# Rtkn – Rhotekin, Mus musculus [Q8C6B2]

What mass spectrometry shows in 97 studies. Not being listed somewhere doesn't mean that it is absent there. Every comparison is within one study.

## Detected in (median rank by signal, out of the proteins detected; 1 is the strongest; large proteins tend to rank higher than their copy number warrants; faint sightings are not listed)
* cancer-associated fibroblasts | no. 580 of 5500 (1 study)
* B16-F10 cells | no. 860 of 7400 (1 study)
* sciatic nerve | no. 1200 of 5500 (6 studies, 550 to 2100)
* peripheral nerve | no. 1000 of 2900 (1 study)
* B16 cells | no. 1700 of 5600 (1 study)
* NCU10K cells | no. 1500 of 3600 (1 study)
* primary myoblasts | no. 2100 of 6000 (1 study)
* dorsal root ganglion | no. 2500 of 7900 (3 studies, 2000 to 3100)
* mammary tumor cells | no. 1800 of 2700 (1 study)
* midbrain | no. 2500 of 5100 (1 study)
* corpus callosum | no. 2400 of 4500 (1 study)
* LLC cells | no. 2700 of 5500 (1 study)
* hippocampus | no. 3300 of 6600 (8 studies, middle half 2600 to 4300)
* C2C12 cells | no. 3400 of 7200 (1 study)
* lung tumor | no. 3000 of 5500 (1 study)
* Hepa 1-6 cells | no. 3200 of 6100 (2 studies, 2800 to 3600)
* alveolar type 2 cells | no. 2600 of 3700 (1 study)
* striatum | no. 3400 of 6500 (5 studies, 2800 to 4100)
* iKras PDAC cells | no. 3000 of 5100 (1 study)
* LM3 cells | no. 3200 of 5800 (1 study)
* thalamus | no. 4000 of 8800 (1 study)
* cerebral cortex | no. 3400 of 6500 (6 studies, 1800 to 4400)
* muscle stem cells | no. 3600 of 6900 (1 study)
* spinal cord stem cell cultures | no. 3100 of 4900 (1 study)
* NIH-3T3 cells | no. 3300 of 5500 (2 studies, 2900 to 3800)
* cardiac outflow tract | no. 3600 of 6200 (1 study)
* brain | no. 3800 of 6900 (9 studies, middle half 3300 to 4300)
* hepatoma cells | no. 4300 of 8600 (1 study)
* calvarial osteoblasts | no. 3200 of 4800 (1 study)
* colon epithelial cells | no. 3700 of 6200 (2 studies, 2400 to 5000)
* lung fibroblasts | no. 3900 of 7100 (1 study)
* ileum | no. 3700 of 6100 (1 study)
* embryonic fibroblasts | no. 4100 of 7300 (4 studies, 1900 to 6300)
* mIMCD3 cells | no. 3500 of 5400 (1 study)
* kidney | no. 3900 of 6600 (5 studies, 3200 to 4700)
* prefrontal cortex | no. 3900 of 6300 (2 studies, 3700 to 4100)
* lung adenocarcinoma cells | no. 3600 of 5500 (1 study)
* embryo head | no. 4300 of 7400 (1 study)
* lung | no. 4600 of 7900 (7 studies, 2700 to 5700)
* cortical astrocytes | no. 4200 of 6500 (1 study)
* paw skin | no. 4400 of 6900 (2 studies, 4000 to 4700)
* MH22a cells | no. 4300 of 6300 (1 study)
* astrocytes | no. 4300 of 6200 (1 study)
* forebrain | no. 4900 of 7600 (1 study)
* fibroblasts | no. 5400 of 7900 (1 study)

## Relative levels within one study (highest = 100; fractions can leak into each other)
* sciatic nerve 100, dorsal root ganglion 37, dorsal spinal cord 25, paw skin 17

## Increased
* brain of C57BL/6J mice | 4 weeks vs 1 week of age | 6.7x (n=9)
* immortalized mouse embryonic fibroblasts | Clpp knockout vs control, both with non-targeting siRNA | quantified only in CLPP KO (n=3)
* immortalized mouse embryonic fibroblasts | Clpp knockout plus Lonp1 knockdown vs control | quantified only in CLPP KO + LONP1 KD (n=3)
* kidney of male mice | ischemia-reperfusion injury vs sham, both on control diet | 2.1x (n=3)
* kidney of male mice | ischemia-reperfusion injury vs sham, both on methionine-deprived diet | 1.7x (n=3)
* mouse kidney medullary (KM) cells | ethanol vs untreated, in wild-type cells | 3.2x (n=3)
* mouse kidney medullary (KM) cells | ethanol vs untreated, in Bbs4 knockout cells | 2.9x (n=3)
* liver of mice fed a choline-deficient, L-amino acid-defined, high-fat diet | CGI-58 ASO vs control ASO, both on CDAHFD | 1.5x (n=6)
* livers of adult female mice after 24 h fasting | hepatocyte Tsc1 knockout with RagA GTP vs wild type | 1.7x (n=4)
* cytoplasmic fraction of livers from 3-month-old C57BL/6 mice | hepatocyte-specific Atg7 knockout vs control | 4.7x
* pancreas of mice | cerulein-induced acute pancreatitis vs sham | 1.9x (n=6)
* cultured NG2-positive pericytes from mouse skin | siRNA knockdown vs negative control siRNA | 2.1x (n=3)

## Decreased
* mouse embryonic fibroblasts and early iPSC colonies during reprogramming with Yamanaka factors | CYLD-deficient vs wild-type, day 3 of reprogramming | 1.6x (n=3)
* liver of mice fed a choline-deficient, L-amino acid-defined, high-fat diet | Cideb ASO vs control ASO, both on CDAHFD | 1.5x (n=6)

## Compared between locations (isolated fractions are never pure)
* Mus musculus | cerebellum vs frontal cortex | 1.7x lower (n=8)
* Mus musculus | liver vs brain | 1.6x lower (n=2)

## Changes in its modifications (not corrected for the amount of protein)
* S106 phosphorylation (Q8C6B2): mouse 3T3-L1 adipocytes differentiated in culture | insulin (100 nM, 10 min) vs no insulin, in control cells | 2.8x higher (n=6)
* S106 phosphorylation (Q8C6B2): mouse 3T3-L1 adipocytes differentiated in culture | insulin (100 nM, 10 min) vs no insulin, in dexamethasone-treated cells | 2x higher (n=4)
* S106 phosphorylation (Q8C6B2): mouse 3T3-L1 adipocytes differentiated in culture | insulin (100 nM, 10 min) vs no insulin, in TNF-treated cells | 2.1x higher (n=4)
* S106 phosphorylation (Q8C6B2): mouse 3T3-L1 adipocytes differentiated in culture | insulin (100 nM, 10 min) vs no insulin, in MPQ-treated cells | 2.4x higher (n=4); this study has 4 more such comparisons
* S106 phosphorylation (Q8C6B2): ULK1/ULK2 double knockout mouse embryonic fibroblasts | HBSS starvation (1 h) vs fed DMEM, in ULK1-re-expressing cells | 2.1x lower (n=5)
* S106 phosphorylation (Q8C6B2): mouse NMuMG mammary epithelial cells stably expressing the indicated construct | Fgfr2 lacking exon 18 vs full-length Fgfr2 | 2.8x higher (n=4)
* S106 phosphorylation (Q8C6B2): mouse NMuMG mammary epithelial cells stably expressing the indicated construct | Fgfr2 lacking exon 18 fused to Bicc1 vs full-length Fgfr2 fused to Bicc1 | 2x higher (n=3)
* S115 phosphorylation (Q8C6B2): quiescent primary lung fibroblasts from mice, grown to confluence in culture | 32 °C vs 37 °C, both in 350 mOsm/l medium | 1.6x higher (n=2)
* S220 phosphorylation (Q8C6B2): mouse 3T3-L1 adipocytes differentiated in culture | dexamethasone vs untreated, both insulin-stimulated | 1.7x lower (n=4)
* S220 phosphorylation (Q8C6B2): mouse 3T3-L1 adipocytes differentiated in culture | dexamethasone vs untreated, both unstimulated | 1.9x lower (n=4)
* S220 phosphorylation (Q8C6B2): mouse NIH3T3 cell clones stably expressing human Erk1 | day 3 vs day 1 after plating, Erk1 R84H | 7.5x lower (n=3)
* S220 phosphorylation (Q8C6B2): mouse NIH3T3 cell clones stably expressing human Erk1 | BVD-523 vs no inhibitor, Erk1 R84S, day 3 | 5.9x lower (n=3)
* S220 phosphorylation (Q8C6B2): mouse NMuMG mammary epithelial cells stably expressing the indicated construct | Fgfr2 lacking exon 18 overexpression vs GFP | 2.2x higher (n=4)
* S220 phosphorylation (Q8C6B2): mouse NMuMG mammary epithelial cells stably expressing the indicated construct | Fgfr2 lacking exon 18 vs full-length Fgfr2 | 1.6x higher (n=4)
* S448 phosphorylation (Q8C6B2): mouse NMuMG mammary epithelial cells stably expressing the indicated construct | Fgfr2 lacking exon 18 overexpression vs GFP | 4.3x higher (n=4)
* S448 phosphorylation (Q8C6B2): mouse NMuMG mammary epithelial cells stably expressing the indicated construct | Fgfr2 lacking exon 18 vs full-length Fgfr2 | 3x higher (n=4)
* S520 phosphorylation (Q8C6B2): mouse 3T3-L1 adipocytes differentiated in culture | insulin (100 nM, 10 min) vs no insulin, in control cells | 3.3x higher (n=6)
* S520 phosphorylation (Q8C6B2): mouse 3T3-L1 adipocytes differentiated in culture | insulin (100 nM, 10 min) vs no insulin, in chronic insulin-treated cells | 2.7x higher (n=4)
* S520 phosphorylation (Q8C6B2): mouse 3T3-L1 adipocytes differentiated in culture | insulin (100 nM, 10 min) vs no insulin, in dexamethasone-treated cells | 3.2x higher (n=4)
* S520 phosphorylation (Q8C6B2): mouse 3T3-L1 adipocytes differentiated in culture | insulin (100 nM, 10 min) vs no insulin, in TNF-treated cells | 4.1x higher (n=4); this study has 3 more such comparisons
* S520 phosphorylation (Q8C6B2): ULK1/ULK2 double knockout mouse embryonic fibroblasts | HBSS starvation (1 h) vs fed DMEM, in ULK1-re-expressing cells | 3.3x lower (n=5)
* S520 phosphorylation (Q8C6B2): mouse NIH3T3 cell clones stably expressing human Erk1 | day 3 vs day 1 after plating, Erk1 R84H | 7.4x lower (n=3)
* S520 phosphorylation (Q8C6B2): mouse NIH3T3 cell clones stably expressing human Erk1 | day 3 vs day 1 after plating, Erk1 R84S | 2.7x lower (n=3)
* S520 phosphorylation (Q8C6B2): mouse NIH3T3 cell clones stably expressing human Erk1 | BVD-523 vs no inhibitor, Erk1 R84S, day 3 | 4.3x lower (n=3)
* S520 phosphorylation (Q8C6B2): mouse NMuMG mammary epithelial cells stably expressing the indicated construct | full-length Fgfr2 overexpression vs GFP | 2.4x higher (n=4)
* S520 phosphorylation (Q8C6B2): mouse NMuMG mammary epithelial cells stably expressing the indicated construct | Fgfr2 lacking exon 18 overexpression vs GFP | 4.2x higher (n=4)
* S520 phosphorylation (Q8C6B2): mouse NMuMG mammary epithelial cells stably expressing the indicated construct | Fgfr2 lacking exon 18 vs full-length Fgfr2 | 1.8x higher (n=4)
* S544 phosphorylation (Q8C6B2): quiescent primary lung fibroblasts from mice, grown to confluence in culture | 32 °C vs 37 °C, both in 350 mOsm/l medium | 1.5x higher (n=2)
* S544 phosphorylation (Q8C6B2): mouse NMuMG mammary epithelial cells stably expressing the indicated construct | full-length Fgfr2 overexpression vs GFP | 1.5x higher (n=4)
* S544 phosphorylation (Q8C6B2): mouse NMuMG mammary epithelial cells stably expressing the indicated construct | Fgfr2 lacking exon 18 overexpression vs GFP | 2x higher (n=4)
* Y137 phosphotyrosine (Q8C6B2): mouse NMuMG mammary epithelial cells stably expressing the indicated construct | Fgfr2 lacking exon 18 vs full-length Fgfr2 | 5.2x higher (n=3)
* Y450 phosphotyrosine (Q8C6B2): mouse NMuMG mammary epithelial cells stably expressing the indicated construct | Fgfr2 lacking exon 18 vs full-length Fgfr2 | quantified only in Fgfr2-dE18 (n=3)